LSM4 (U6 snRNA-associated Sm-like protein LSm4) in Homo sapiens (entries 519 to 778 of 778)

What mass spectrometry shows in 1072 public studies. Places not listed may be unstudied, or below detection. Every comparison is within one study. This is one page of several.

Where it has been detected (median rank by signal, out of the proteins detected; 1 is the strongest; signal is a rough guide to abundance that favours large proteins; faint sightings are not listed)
* fibroblasts (Homo sapiens with Human betaherpesvirus 5): rank 2700 of 6900 (1 study)
* SNU-C5 cells: rank 2900 of 8000 (1 study)
* K029A cells: rank 2600 of 6300 (1 study)
* infrarenal aorta: rank 1600 of 2300 (1 study)
* HGEK-16 gingival keratinocytes (Homo sapiens with Aggregatibacter aphrophilus): rank 1900 of 3300 (1 study)
* SNU-423 cells: rank 2700 of 6600 (1 study)
* KURAMOCHI cells: rank 2400 of 5100 (1 study)
* nasal epithelium ALI culture: rank 2200 of 4300 (1 study)
* right atrium: rank 2400 of 5200 (2 studies, 2000 to 2800)
* LM3 cells: rank 2400 of 5300 (1 study)
* placental villi: rank 1900 of 3200 (1 study)
* SUM159PT cells: rank 2500 of 5600 (5 studies, 1500 to 3400)
* thyroid gland: rank 2200 of 4100 (2 studies, 2000 to 2300)
* SK-N-SH cells: rank 2000 of 3300 (1 study)
* prostate: rank 2300 of 4700 (2 studies, 1700 to 2900)
* H1944 cells: rank 1800 of 2700 (1 study)
* left ventricle: rank 2400 of 5000 (5 studies, 1600 to 2700)
* liver: rank 2400 of 4900 (11 studies, middle half 2000 to 3000)
* GSC456 glioblastoma stem cells: rank 2900 of 7000 (1 study)
* femoral artery: rank 2100 of 3600 (1 study)
* bone marrow mesenchymal stromal cells: rank 2400 of 4800 (2 studies, 2200 to 2600)
* A549 cells (Homo sapiens with Severe acute respiratory syndrome coronavirus 2): rank 2200 of 4100 (4 studies, 1900 to 2600)
* meibomian gland carcinoma cells: rank 2100 of 3800 (1 study)
* HMEC-1 cells: rank 2000 of 3300 (1 study)
* NCI-H838 cells: rank 1900 of 3100 (1 study)
* PL45 cells: rank 1700 of 2500 (1 study)
* hTERT RPE-1 cells: rank 3100 of 7800 (2 studies, 1600 to 4500)
* A1847 cells: rank 2300 of 4400 (1 study)
* perirhinal cortex: rank 2400 of 4900 (1 study)
* honeycomb cyst airway: rank 2100 of 3500 (1 study)
* bile duct: rank 2400 of 4600 (1 study)
* Caco-2 cells: rank 2400 of 4900 (6 studies, 530 to 3700)
* AsPC-1 cells: rank 2600 of 5300 (2 studies, 1400 to 3700)
* SK-N-SH cells (Homo sapiens with Severe acute respiratory syndrome coronavirus 2): rank 2400 of 4600 (1 study)
* placental villi (Homo sapiens with Zika virus): rank 2000 of 3200 (1 study)
* CD8+ T cell clones: rank 1900 of 2800 (1 study)
* Caco-2 cells (Homo sapiens with Severe acute respiratory syndrome coronavirus 2): rank 2500 of 5100 (4 studies, 1500 to 2900)
* SF188 cells: rank 1900 of 2800 (1 study)
* thoracic aorta: rank 2900 of 6800 (1 study)
* organotypic epidermis: rank 2900 of 6700 (1 study)
* LX-2 cells: rank 3100 of 7300 (2 studies, 1100 to 5000)
* HFFF2 cells: rank 2900 of 6700 (1 study)
* JSQ-3 cells: rank 2100 of 3300 (1 study)
* craniopharyngioma: rank 2200 of 3600 (1 study)
* low-density neutrophils: rank 2100 of 3200 (1 study)
* NCI-H929 cells: rank 3300 of 8500 (1 study)
* skull bone marrow: rank 2400 of 4300 (1 study)
* SaOS-2 cells: rank 3000 of 7000 (1 study)
* MDA-MB-231-LM2 cells: rank 2700 of 5600 (1 study)
* EA.hy926 cells: rank 3200 of 7900 (2 studies, 1300 to 5200)
* ECRF24 cells: rank 2100 of 3300 (1 study)
* jejunal mucosa: rank 2900 of 6400 (1 study)
* nasal epithelium ALI culture (Homo sapiens with Severe acute respiratory syndrome coronavirus 2): rank 2400 of 4300 (1 study)
* HGEK-16 gingival keratinocytes: rank 2000 of 3100 (1 study)
* DKFZ-BT66 cells: rank 2800 of 5700 (1 study)
* SiHa cells (Homo sapiens with Human papillomavirus type 16): rank 2300 of 3900 (1 study)
* cerebral cortex: rank 2800 of 5600 (3 studies, 2500 to 2900)
* Burkitt lymphoma tumor: rank 2600 of 4900 (1 study)
* WPMY-1 cells: rank 2100 of 3100 (1 study)
* OVSAHO cells: rank 2600 of 5000 (1 study)
* urothelial tumor cells: rank 2300 of 3700 (1 study)
* intestinal epithelial cell monolayers: rank 2800 of 5500 (1 study)
* 1BR3-hTERT cells: rank 3200 of 7400 (1 study)
* JeKo-1 cells: rank 2800 of 5500 (1 study)
* LS1034 cells: rank 3300 of 7900 (1 study)
* MCF7 and T47D cells: rank 3200 of 7400 (1 study)
* HGEK-16 gingival keratinocytes (Homo sapiens with Aggregatibacter aphrophilus with Aggregatibacter actinomycetemcomitans): rank 2200 of 3300 (1 study)
* QH cells: rank 2200 of 3500 (1 study)
* heart: rank 2500 of 4200 (3 studies, 1600 to 2900)
* DKFZ-BT40 cells: rank 2900 of 5600 (1 study)
* ovarian carcinoma: rank 2500 of 4400 (1 study)
* kidney cortex: rank 3000 of 6200 (1 study)
* liver sinusoidal endothelial cells: rank 3200 of 6800 (1 study)
* synovial membrane: rank 3200 of 7000 (1 study)
* Huh7 cells (Homo sapiens with MERS coronavirus): rank 3200 of 6900 (1 study)
* HGEK-16 gingival keratinocytes (Homo sapiens with Aggregatibacter actinomycetemcomitans): rank 2200 of 3300 (1 study)
* colon mucosa: rank 2600 of 4600 (2 studies, 2400 to 2800)
* HCCLM3 cells: rank 2900 of 5800 (1 study)
* pelvis bone marrow: rank 2900 of 5500 (1 study)
* paraganglioma: rank 2300 of 3500 (1 study)
* brain microvascular endothelial cells: rank 2800 of 5100 (4 studies, 2400 to 2900)
* myoblasts (Homo sapiens with Zika virus): rank 2200 of 3300 (1 study)
* hippocampus: rank 2900 of 5300 (1 study)
* pericytes: rank 3200 of 6500 (1 study)
* THP-1 macrophages (Homo sapiens with Vaccinia virus): rank 3300 of 7200 (1 study)
* NCI-H1568 cells: rank 3300 of 7200 (1 study)
* exocrine pancreas: rank 3000 of 5800 (2 studies, 2000 to 4000)
* pancreatic neuroendocrine neoplasm: rank 3300 of 7000 (1 study)
* HepAD38 cells: rank 2600 of 4400 (1 study)
* macrophages: rank 2500 of 3900 (1 study)
* NIH:OVCAR-3 cells: rank 2800 of 4900 (1 study)
* bladder cancer cell lines: rank 2800 of 4900 (1 study)
* granulosa cells: rank 2700 of 4600 (2 studies, 2000 to 3400)
* BT-20 cells: rank 3100 of 6000 (2 studies, 2400 to 3900)
* NT2-D1 cells: rank 2800 of 4800 (1 study)
* Flp-In T-REx 293 cells: rank 3700 of 8300 (1 study)
* proximal tubular epithelial cells: rank 3200 of 6400 (1 study)
* skin-derived mast cells: rank 2600 of 4100 (1 study)
* hepatocytes: rank 2700 of 4500 (3 studies, 2300 to 2800)
* CA1 region of hippocampus: rank 3000 of 5300 (1 study)
* MEL202 R625G-DEG cells: rank 3700 of 7900 (1 study)
* T2 cells: rank 2800 of 4700 (1 study)
* entorhinal cortex: rank 2900 of 4800 (1 study)
* retinal pigment epithelium: rank 3500 of 7100 (1 study)
* TEX cells: rank 3400 of 6800 (1 study)
* pheochromocytoma cells: rank 2500 of 3600 (1 study)
* WM239A cells: rank 3500 of 7200 (1 study)
* ERα-CALUX cells: rank 2900 of 4700 (1 study)
* CaOV3 cells: rank 3000 of 5000 (1 study)
* lung microvascular endothelial cells: rank 2800 of 4600 (1 study)
* cultured adipocytes: rank 3200 of 6000 (1 study)
* pleura: rank 3100 of 5500 (1 study)
* PSN1 cells: rank 4000 of 8900 (1 study)
* CHME3 cells: rank 2600 of 3800 (1 study)
* vertebra bone marrow: rank 3200 of 5400 (1 study)
* pancreatic stellate cells: rank 2800 of 4200 (1 study)
* kidney tubular epithelial cells: rank 4100 of 9200 (1 study)
* high-grade glioma: rank 2900 of 4600 (1 study)
* left atrium: rank 3200 of 5300 (1 study)
* KBM-7 cells: rank 3900 of 7500 (1 study)
* A549 cells (Homo sapiens with Influenza B virus): rank 3300 of 5300 (1 study)
* liver spheroids: rank 3500 of 5900 (1 study)
* metastatic pancreatic ductal adenocarcinoma tumor: rank 3800 of 7000 (1 study)
* dermal microvascular endothelial cells: rank 3900 of 6700 (2 studies, 3600 to 4100)
* mesangial cells: rank 3900 of 6800 (1 study)
* mammary xenograft tumor (Homo sapiens with Mus musculus): rank 4300 of 8100 (1 study)
* kidney tubulointerstitium: rank 4000 of 6800 (1 study)
* bronchial epithelial cells (Homo sapiens with Severe acute respiratory syndrome-related coronavirus): rank 3700 of 5400 (1 study)
* fibroblasts (Homo sapiens with Murine respirovirus): rank 4300 of 7300 (1 study)
* ovarian clear cell carcinoma cells: rank 4000 of 6100 (1 study)
* hepatic stellate cells: rank 4200 of 6400 (1 study)
* exocrine pancreas parenchyma: rank 4000 of 5900 (1 study)
* midbrain organoids: rank 4300 of 6300 (1 study)
* HFFF-TERT fibroblasts (Homo sapiens with Human betaherpesvirus 5): rank 4600 of 7000 (2 studies, 4000 to 5200)
* LNCaP AI cells: rank 4500 of 6700 (1 study)
* A549-hACE2 cells (Homo sapiens with Severe acute respiratory syndrome coronavirus 2): rank 4500 of 6700 (1 study)
* A549-hACE2 cells: rank 4600 of 6700 (1 study)
* urothelial cells (Homo sapiens with BK polyomavirus): rank 5100 of 7500 (1 study)
* urothelial cells: rank 5100 of 7500 (1 study)
* prefrontal cortex: rank 5700 of 8500 (1 study)

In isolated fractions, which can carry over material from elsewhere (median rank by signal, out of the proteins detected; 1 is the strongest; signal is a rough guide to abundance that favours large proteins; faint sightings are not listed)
* brain, sarkosyl-insoluble fraction: rank 230 of 2500 (1 study)
* naive pluripotent stem cells, chromatin: rank 460 of 5600 (1 study)
* IMR-90 cells, soluble fraction: rank 560 of 7100 (1 study)
* MDA-MB-231 cells, nucleus: rank 500 of 4600 (1 study)
* HEK293 cells, nucleoplasm: rank 590 of 4000 (1 study)
* U2OS cells, microtubule-enriched residue: rank 600 of 2800 (1 study)
* kidney organoids, cellular fraction: rank 750 of 4100 (1 study)
* HEK293F cells, nucleus: rank 840 of 5100 (1 study)
* HAP1 cells, nucleus: rank 580 of 2400 (1 study)
* SU-DHL-5 cells, chromatin: rank 730 of 3400 (1 study)
* U2OS cells, chromatin: rank 780 of 3600 (2 studies, 410 to 1100)
* HEK293 cells, chromatin: rank 980 of 4500 (1 study)
* MDA-MB-231 cells, cytosol: rank 1000 of 4200 (1 study)
* Jurkat cells, extracellular vesicles: rank 980 of 3600 (1 study)
* LS1034 cells, culture medium: rank 1200 of 5700 (1 study)
* HEK293T cells, REEP5-positive ER membrane vesicles: rank 1000 of 3700 (1 study)
* HCT116 cells, cytoplasm: rank 960 of 3200 (1 study)
* kidney organoids, extracellular matrix: rank 1000 of 3500 (1 study)
* retina, lysis buffer extract: rank 1100 of 4400 (1 study)
* foreskin fibroblasts, nucleus: rank 1200 of 4500 (1 study)
* PC-3 cells, membranes: rank 1200 of 4600 (1 study)
* iPSC-derived cardiac fibroblast matrix, decellularized extracellular matrix: rank 1300 of 5700 (1 study)
* SW480 cells, culture medium: rank 1400 of 5100 (1 study)
* engineered vascular tissue, soluble extract: rank 1800 of 8100 (1 study)
* BLaER1 cells, chromatin: rank 1400 of 4800 (1 study)
* engineered vascular tissue, ECM-enriched extract (guanidine): rank 2000 of 7800 (1 study)
* fibroblasts, nucleus (Homo sapiens with Murine respirovirus): rank 2000 of 6600 (1 study)

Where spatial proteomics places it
* nucleus: NCI-H1975 cells, NCI-H2009 cells, NCI-H727 cells, HEK293 cells, CFBE41o- cells

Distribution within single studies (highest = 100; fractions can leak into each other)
* haematopoietic and lymphoid cancer cell lines 100, autonomic ganglia cancer cell lines 69, ovary cancer cell lines 62, bone cancer cell lines 61, down to pleura cancer cell lines 40
* NB4 cells 100, EOL-1 cells 98, PL-21 cells 87, Kasumi-1 cells 79, down to RS4;11 cells 43
* Jurkat cells 100, CAL-33 cells 59, HEK293T cells 58, SK-N-AS cells 44
* colorectal cancer cell lines culture medium 100, pancreatic cancer cell lines culture medium 91, lung cancer cell lines culture medium 89, cancer-associated fibroblasts culture medium 56
* SW1990 cells 100, Panc 10.05 cells 69, MIA PaCa-2 cells 48, HPAC cells 46, down to AsPC-1 cells 24
* NCI-H23 cells culture medium 100, NCI-H1975 cells culture medium 53, NCI-H1437 cells culture medium 48
* fractions of HEK293T cells: REEP5-positive ER membrane vesicles 100, whole 14, microsomes 13

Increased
* RTCB knockout vs non-targeting control, both pre-treated with interferon alpha — human A549 lung adenocarcinoma cells pre-treated with interferon alpha — quantified only in RTCB KO (n=4)
* tubercidin vs DMSO, SARS-CoV infected — human A549-ACE2 cells — 1.7× (n=4)
* 3D culture vs 2D adherent culture, control shGFP cells — human A673 Ewing sarcoma cells — 1.3× (n=3)
* SARS-CoV-2 infection vs mock — primary human brain astrocytes cultured from healthy cortical tissue — 1.5× (n=3)
* HIV-1 and SARS-CoV-2 co-infection vs mock — primary human brain astrocytes cultured from healthy cortical tissue — 1.6× (n=3)
* triple-negative breast tumor vs matched adjacent non-tumor tissue — surgically resected breast tissue from patients with triple-negative breast cancer — 1.7× (n=9)
* hESC-macrophage engraftment vs no macrophages, day 3 — engineered cardiac microtissues from human embryonic stem cell-derived cardiomyocytes and fibroblasts — 1.5× (n=7)
* Barrett's esophagus vs normal esophagus — esophageal biopsies from humans — 1.6× (n=5)
* day 1 vs day 0 of neuronal differentiation — H9 human embryonic stem cells differentiating into induced neurons by NGN2 induction — 1.3× (n=2)
* day 2 vs day 0 of neuronal differentiation — H9 human embryonic stem cells differentiating into induced neurons by NGN2 induction — 1.4× (n=2)
* day 4 vs day 0 of neuronal differentiation — H9 human embryonic stem cells differentiating into induced neurons by NGN2 induction — 1.6× (n=2)
* day 6 vs day 0 of neuronal differentiation — H9 human embryonic stem cells differentiating into induced neurons by NGN2 induction — 1.4× (n=2); this study has 3 more such comparisons
* iPSC 201B7 vs parental dermal fibroblasts — human induced pluripotent stem cells 201B7 vs human dermal fibroblasts HDF1388 in culture — 1.9× (n=3)
* JC polyomavirus infection (day 14) vs mock infection — small extracellular vesicles from the supernatant of human iPSC-derived astrocytes — 1.8× (n=4)
* JC polyomavirus infection (day 21) vs mock infection — small extracellular vesicles from the supernatant of human iPSC-derived astrocytes — 2.2× (n=4)
* JC polyomavirus infection (day 28) vs mock infection — small extracellular vesicles from the supernatant of human iPSC-derived astrocytes — 2.8× (n=4)
* day 3 vs day 0 of doxycycline-induced NGN3 differentiation — human NGN3-inducible iPSC-derived neurons (NGN3m line) differentiated in culture — 1.5× (n=3)
* chronic BRAF-inhibitor resistant vs parental, both DMSO-treated — human K029A melanoma cells — 1.6× (n=3)
* formalin-fixed paraffin-embedded vs fresh frozen preservation — WHO grade I meningioma tumour tissue from patients — 1.6× (n=8)
* 10 µM TBBPA vs DMSO (8 days) — in vitro differentiated human SGBS adipocytes — 1.5× (n=4)
* differentiated vs undifferentiated, wild type — human SH-SY5Y neuroblastoma cells — 1.5× (n=3)
* periprosthetic joint infection vs non-infectious arthroplasty failure — sonicate fluid from arthroplasty components removed at revision surgery from people — 2× (n=24)
* TNF plus Smac mimetic plus IDN-6556 (3 h) vs untreated — culture supernatant of human U937 cells — 3.5× (n=4)
* reconditioning with whole blood vs decellularized — tissue-engineered human veins — 1.7× (n=15)

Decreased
* bleomycin (60 ug/mL, 72 h) vs DMSO control — human A549 lung adenocarcinoma cells — 2.2× (n=5)
* EBV infection (2 days) vs uninfected — primary B cells isolated from human peripheral blood and cultured — 1.5× (n=3)
* EBV infection (4 days) vs uninfected — primary B cells isolated from human peripheral blood and cultured — 1.4× (n=3)
* EBV infection (7 days) vs uninfected — primary B cells isolated from human peripheral blood and cultured — 1.4× (n=3)
* EBV infection (14 days) vs uninfected — primary B cells isolated from human peripheral blood and cultured — 1.6× (n=3)
* EBV infection (28 days) vs uninfected — primary B cells isolated from human peripheral blood and cultured — 1.6× (n=3)
* adipogenic differentiation (14 days) vs undifferentiated — human bone marrow-derived mesenchymal stromal cells expanded in culture — 2.1× (n=5)
* CSC-enriched spheroids in serum-free 3D culture vs adherent parental cells in serum-containing medium — human HCT116 colorectal cancer cells — 3.4× (n=3)
* MG132 vs DMSO in complete medium — human HEK293T cells — 1.8× (n=4)
* LYN knockout vs wild type — secreted proteins in serum-free conditioned medium of human HS-5 bone marrow stromal cells — quantified only in LYN WT (n=3)
* miR-940 overexpression vs control pre-miR transfection — human HT-1080 fibrosarcoma cells — 2.8× (n=4)
* PHLDA1 silencing vs control shRNA — human IMR-32 neuroblastoma cells stably transduced with shRNA lentivirus — 1.5× (n=5)
* day 40 neurons vs undifferentiated iPSCs — human iPSC-derived NGN2-induced glial-free excitatory neurons (igNeurons) differentiated from iPSCs — 1.9× (n=3)
* day 60 vs day 5 of maturation, cTnC D65A mutant — human iPSC-derived cardiomyocytes — 4× (n=3)
* HSV-1 (MOI 1, 5 days) vs mock infection — human iPSC-derived (KOLF2.1J) neurons differentiated for 21 days — 1.6× (n=3)
* day 11 of differentiation vs day 0 iPSCs — human Ff-I01 iPSCs differentiated into hepatocyte-like cells in 2D culture — 1.4× (n=3)
* day 13 of differentiation vs day 0 iPSCs — human Ff-I01 iPSCs differentiated into hepatocyte-like cells in 2D culture — 2.1× (n=3)
* day 17 of differentiation vs day 0 iPSCs — human Ff-I01 iPSCs differentiated into hepatocyte-like cells in 2D culture — 3.8× (n=2)
* day 21 of differentiation vs day 0 iPSCs — human Ff-I01 iPSCs differentiated into hepatocyte-like cells in 2D culture — 3.8× (n=3)
* MYLIP knockdown vs non-targeting control — lysosomes isolated by Lyso-IP from human K562 CRISPRi cells (total lysosomal extract) — 1.3× (n=3)
* ATP6V1E1 knockdown vs non-targeting control — lysosomes isolated by Lyso-IP from human K562 CRISPRi cells (total lysosomal extract) — 1.6× (n=3)
* palbociclib (7 days) vs DMSO, in serum-containing medium — human MDA-MB-231 breast cancer cells — 1.7× (n=2)
* palbociclib (7 days) vs DMSO, serum-free medium for the last 24 h — human MDA-MB-231 breast cancer cells — 1.6× (n=3)
* day 59 duct-like organoids vs day 13 pancreatic progenitors — pancreatic cells differentiated in vitro from human embryonic stem cell line HUES8 — 1.4× (n=3)
* PC3 prostate cancer cells vs benign RWPE-1 cells, both in MEM — human PC3 prostate cancer cells vs human RWPE-1 benign prostate epithelial cells — 1.5× (n=3)
* heterozygous USP7 knockout vs wild type, differentiated — human SH-SY5Y neuroblastoma cells — 1.8× (n=3)
* aging vs control — human WI-38 fibroblast cells — 1.9×

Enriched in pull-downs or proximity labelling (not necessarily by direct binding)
* m6A-methylated ARE probe vs unmethylated probe — RNA probe (GGACU-UUAUU ARE motif) pull-downs from lysates of activated human T cells — 4.7× (n=4, technical repeats)
* 2'MOE phosphorothioate SSO pull-down vs beads alone — streptavidin bead pull-downs from lysates of differentiated human KM571 muscle cells — quantified only in 2'MOE SSO (n=3)
* tcDNA phosphorothioate SSO pull-down vs beads alone — streptavidin bead pull-downs from lysates of differentiated human KM571 muscle cells — quantified only in tcDNA SSO (n=3)
* BirA*-ARGLU1 pull-down vs BirA* alone, both vehicle-treated — BioID streptavidin pull-downs of BirA*-ARGLU1 from human Flp-In T-REx 293 cells vs streptavidin pull-downs of BirA* control from human Flp-In T-REx 293 cells — 29× (n=2)
* anti-FLAG (FLAG-TCF7L1) pull-down vs IgG control — chromatin immunoprecipitates from doxycycline-induced human H9-TCF7L1 embryonic stem cells — quantified only in FLAG-TCF7L1 (n=3)
* FLAG-BAD pull-down vs empty vector pull-down — anti-FLAG pull-downs from human HCT116 colon cancer cells — 3.4× (n=6)
* FLAG-SOCS1 pull-down vs empty vector pull-down — anti-FLAG pull-downs from human HCT116 cells — 2.6× (n=6)
* RBM42-APEX2 pull-down vs parental control without APEX2, untreated — streptavidin pull-downs of biotinylated nuclear proteins from human HCT116 cells — quantified only in RBM42-APEX2 untreated (n=3)
* RBM42-APEX2 pull-down vs parental control without APEX2, both etoposide-treated — streptavidin pull-downs of biotinylated nuclear proteins from human HCT116 cells — quantified only in RBM42-APEX2 etoposide (n=3)
* tLT330-BirA*Flag pull-down vs BirA*Flag alone — streptavidin pull-downs from human HEK293 cells — 9.6× (n=3)
* C-terminal BirA-PAX3-FOXO1 proximity labelling vs BirA alone — streptavidin pull-downs of biotinylated proteins from human HEK293T cells — quantified only in C-BirA PAX3-FOXO1 (n=4)
* PRICKLE2 miniTurboID vs miniTurboID alone — streptavidin pull-downs of biotinylated proteins from human HEK293 T-REx cells expressing miniTurboID-V5 — 3× (n=5)
* FLAG-BAD pull-down vs empty vector pull-down — anti-FLAG pull-downs from human HKE3 colon cancer cells — 2.3× (n=6)
* FLAG-SOCS1 pull-down vs empty vector pull-down — anti-FLAG pull-downs from human HKE3 cells — 2.3× (n=6)
* EV RNA-tagged pull-down vs control, 1 h co-incubation — RNA-binding protein pull-downs from human Jurkat T cells co-incubated with EVs from RBE cells — 2.2× (n=3)
* EV RNA-tagged pull-down vs control, 3 h co-incubation — RNA-binding protein pull-downs from human Jurkat T cells co-incubated with EVs from RBE cells — 4.3× (n=3)
* EV RNA-tagged pull-down vs control, 5 h co-incubation — RNA-binding protein pull-downs from human Jurkat T cells co-incubated with EVs from RBE cells — 4.2× (n=3)
* ERα pull-down vs IgG, both DMSO-treated — RIME pull-downs from human MCF-7 cells — quantified only in ER DMSO (n=4)
* anti-ER pull-down vs rabbit IgG, both Nutlin-treated — RIME pull-downs from human MCF7 cells — quantified only in ER Nutlin (n=4)
* 5' cap0 dsRNA vs 5' hydroxyl dsRNA — nucleic acid affinity pull-downs from lysates of human THP-1 cells — 4.4× (n=4)
* anti-SUMO2/3 IP vs control IgG IP, in wild-type cells — immunoprecipitates from human U2OS cells — quantified only in WT SUMO2/3 IP (n=3)

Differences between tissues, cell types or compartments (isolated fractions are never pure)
* embryonal carcinoma cells vs foreskin fibroblasts — Homo sapiens — 1.7× higher (n=3)
* CAF secretome vs colorectal cancer cell secretome — Homo sapiens culture medium — 1.5× lower (n=9)
* nucleus vs cytoplasm in mock-infected cells — Homo sapiens cultured cells — 11× higher (n=4)
* embryonic stem cells vs foreskin fibroblasts — Homo sapiens — 2× higher (n=3)
* foreskin fibroblasts vs H9 embryonic stem cells — Homo sapiens — 1.4× lower (n=3)
* foreskin fibroblasts vs HS980 embryonic stem cells — Homo sapiens — 1.4× lower (n=3)
* nuclear vs cytoplasmic fraction, mock-infected — Homo sapiens foreskin fibroblasts — 6.6× higher (n=3)
* nuclear fraction vs cytoplasmic fraction — Homo sapiens HEK293F cells — 3.9× higher (n=4)
* HT-29 cells vs iPSCs — Homo sapiens — 1.4× lower (n=3)
* HUVECs vs iPSCs — Homo sapiens — 2.1× lower (n=3)
* 100,000 g pellet vs 10,000 g pellet — extracellular vesicles from conditioned medium of human Jurkat cells — 2.7× lower (n=3)
* liver sinusoidal endothelial cells vs hepatocytes — Homo sapiens — 4.5× higher (n=3)
* PC3 vs 22RV1 cells, both vehicle controls in full medium — Homo sapiens — 4.2× lower (n=2)